== PA0953 (Probable thioredoxin), Pseudomonas aeruginosa ==

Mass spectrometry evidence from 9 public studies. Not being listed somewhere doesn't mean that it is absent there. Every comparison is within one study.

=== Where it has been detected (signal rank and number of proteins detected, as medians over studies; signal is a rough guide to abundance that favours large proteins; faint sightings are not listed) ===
cultured cells | no. 950 of 3300 (7 studies, 580 to 1800)
cultured cells (Pseudomonas aeruginosa with Pseudomonas phage WCHPA-P1) | no. 1900 of 3400 (1 study)
cultured cells (Pseudomonas aeruginosa with Pseudomonas phage phiKZ) | no. 1900 of 3000 (2 studies)

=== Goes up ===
carbenicillin (4 h) vs untreated 4 h control — Pseudomonas aeruginosa clinical isolate LESB58 grown in cation-adjusted Mueller-Hinton broth — 4.1x (n=4)